Title: RAB33B – RAB33B, member RAS oncogene family in Canis lupus

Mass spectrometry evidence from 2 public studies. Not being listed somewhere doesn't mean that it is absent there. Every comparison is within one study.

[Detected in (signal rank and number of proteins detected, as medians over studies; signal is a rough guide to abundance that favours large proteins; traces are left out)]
- endothelial colony-forming cells  #5000 of 7200 (1 study)

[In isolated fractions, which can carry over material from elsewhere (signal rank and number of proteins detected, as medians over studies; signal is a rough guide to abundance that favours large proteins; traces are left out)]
- duodenum, mucus  #52 of 3300 (1 study)
- jejunum, mucus  #82 of 3500 (1 study)
- ileum, mucus  #100 of 3100 (1 study)
- proximal colon, mucus  #120 of 3200 (1 study)
- distal colon, mucus  #180 of 3600 (1 study)
- cecum, mucus  #470 of 2700 (1 study)